== HDGFRP2 Hepatoma-derived growth factor-related protein 2, Gallus gallus ==

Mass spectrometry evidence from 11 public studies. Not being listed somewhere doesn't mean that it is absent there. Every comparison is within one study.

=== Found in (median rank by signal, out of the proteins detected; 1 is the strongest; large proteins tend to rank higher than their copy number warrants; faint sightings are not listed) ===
- bursa of Fabricius (Gallus gallus with Reticuloendotheliosis virus); rank 1100 of 5600 (1 study)
- chondrogenic micromass culture; rank 1200 of 5900 (1 study)
- midbrain; rank 1900 of 5800 (1 study)
- embryonic fibroblasts; rank 1200 of 2300 (1 study)
- liver; rank 1900 of 3300 (2 studies, 850 to 2900)
- DT40 cells; rank 2400 of 5100 (2 studies, 2000 to 2800)
- brain; rank 3300 of 6300 (1 study)

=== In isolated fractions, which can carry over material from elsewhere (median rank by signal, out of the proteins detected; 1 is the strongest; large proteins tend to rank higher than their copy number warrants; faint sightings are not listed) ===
- DT40 cells, chromatin; rank 620 of 4200 (1 study)

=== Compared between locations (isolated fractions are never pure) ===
- Gallus gallus embryo cells; migrasomes (collagen) vs cell body: 2.3x lower (n=3)
- Gallus gallus embryo cells; migrasomes (trypsin) vs cell body: 2.8x lower (n=2)

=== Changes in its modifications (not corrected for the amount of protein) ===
- S180+S182 phosphorylation (R4GK64): chicken embryos (blastoderm); diapause (cold storage at 16 °C for about a week) vs fresh: 1.3x lower (n=3)
- S305 phosphorylation (R4GK64): chicken embryos (blastoderm); 4 h incubation at 37.8 °C vs diapause: 1.3x higher (n=3)
- S71 phosphorylation (R4GK64): chicken embryos (blastoderm); 4 h incubation at 37.8 °C vs diapause: 1.5x higher (n=3)